Title: Pax2 (Paired box protein Pax-2), Mus musculus

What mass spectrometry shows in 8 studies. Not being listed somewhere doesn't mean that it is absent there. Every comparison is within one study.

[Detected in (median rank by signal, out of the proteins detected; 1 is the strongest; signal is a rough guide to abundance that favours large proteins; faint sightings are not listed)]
* pancreatic cancer cells — #4200 of 7100 (1 study)
* MIN6 cells — #4700 of 8300 (1 study)
* hepatoma cells — #5000 of 8600 (1 study)
* podocytes — #5200 of 7400 (1 study)

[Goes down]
* anti-IgM (40 h) vs naive, in B cells purified from lymph nodes of adult C57BL/6 mice: 2.3-fold (n=3)
* anti-IgM + anti-CD40 (40 h) vs naive, in B cells purified from lymph nodes of adult C57BL/6 mice: 2.2-fold (n=3)
* anti-IgM + anti-CD40 + IL-4 (40 h) vs naive, in B cells purified from lymph nodes of adult C57BL/6 mice: 3.3-fold (n=3)
* anti-IgM + IL-4 (40 h) vs naive, in B cells purified from lymph nodes of adult C57BL/6 mice: 2.3-fold (n=3)
* 6-AN/Cys@ZIF-8 (24 h) vs untreated, in mouse Hepa1-6 hepatoma cells: quantified only in control (n=4)
* 4 weeks vs 1 week of age, in kidney of C57BL/6J mice: 1.8-fold (n=10)

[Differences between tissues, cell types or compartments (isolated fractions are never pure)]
* kidney vs liver, ZT4, in Mus musculus nuclear extract: quantified only in Kidney ZT4 (n=3)
* kidney vs liver, ZT7, in Mus musculus nuclear extract: quantified only in Kidney ZT7 (n=3)